**LOC123098263 (Mitochondrial processing peptidase beta subunit), Triticum aestivum**

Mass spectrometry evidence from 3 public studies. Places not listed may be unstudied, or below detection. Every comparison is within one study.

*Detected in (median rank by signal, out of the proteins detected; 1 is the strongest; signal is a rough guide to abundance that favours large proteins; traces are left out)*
- root | #96 of 6100 (1 study)
- sourdough (microbial community with Triticum aestivum) | #440 of 2500 (1 study)
- wheat flour | #520 of 1900 (1 study)
- sourdough bread (microbial community with Triticum aestivum) | #610 of 1800 (1 study)
- yeast bread (Triticum aestivum with Saccharomyces cerevisiae) | #600 of 1400 (1 study)
- leaf | #2700 of 4100 (1 study)